Title: Glycoside hydrolase family 2 protein (PLEOSDRAFT_1064378) in Pleurotus ostreatus

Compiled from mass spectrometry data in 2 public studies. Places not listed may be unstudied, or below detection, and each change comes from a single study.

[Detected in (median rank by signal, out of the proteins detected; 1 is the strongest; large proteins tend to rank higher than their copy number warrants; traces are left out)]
* cultured cells  no. 940 of 3500 (2 studies, 450 to 1400)

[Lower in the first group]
* Pleurotus ostreatus mycelium grown in submerged culture | xylose only vs glucose only as carbon source | 2× (n=2)
* Pleurotus ostreatus mycelium grown in submerged culture | 70% glucose/30% xylose vs glucose only as carbon source | 1.6× (n=2)
* Pleurotus ostreatus mycelium grown in submerged culture | 30% glucose/70% xylose vs glucose only as carbon source | 2× (n=2)